**FETUB – Fetuin B in Canis lupus**

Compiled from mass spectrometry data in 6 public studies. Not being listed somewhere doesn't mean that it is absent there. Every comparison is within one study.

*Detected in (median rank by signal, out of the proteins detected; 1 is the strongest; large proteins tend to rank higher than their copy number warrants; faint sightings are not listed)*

• cerebrospinal fluid: rank 24 of 1000 (1 study)
• blood plasma: rank 22 of 220 (1 study)
• mammary gland stroma: rank 90 of 160 (1 study)
• mammary tumor: rank 680 of 2000 (1 study)

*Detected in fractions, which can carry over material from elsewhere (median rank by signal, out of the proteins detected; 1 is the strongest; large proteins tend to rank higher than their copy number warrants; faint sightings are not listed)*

• cerebrospinal fluid, depleted of abundant proteins: rank 25 of 1100 (1 study)
• cerebrospinal fluid, extracellular vesicles: rank 30 of 1300 (1 study)
• cerebrospinal fluid, SEC fraction 5: rank 38 of 1200 (1 study)
• cerebrospinal fluid, SEC fraction 4: rank 50 of 1100 (1 study)
• blood serum, depleted of abundant proteins: rank 55 of 370 (1 study)
• proximal colon, mucus: rank 940 of 3200 (1 study)
• distal colon, mucus: rank 1000 of 3600 (1 study)

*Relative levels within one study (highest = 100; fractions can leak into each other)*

• fractions of cerebrospinal fluid: whole 100, depleted of abundant proteins 80, extracellular vesicles 43, SEC fraction 4 34, down to SEC fraction 5 33

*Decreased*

• laser-capture microdissected stroma of canine simple mammary carcinoma tissue | cancer-associated stroma vs matched normal stroma | 3× (n=14)

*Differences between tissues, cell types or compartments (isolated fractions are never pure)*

• pooled cerebrospinal fluid from dogs | SEC fraction 3 (EV-enriched) vs intact CSF | 1.8× lower (n=3)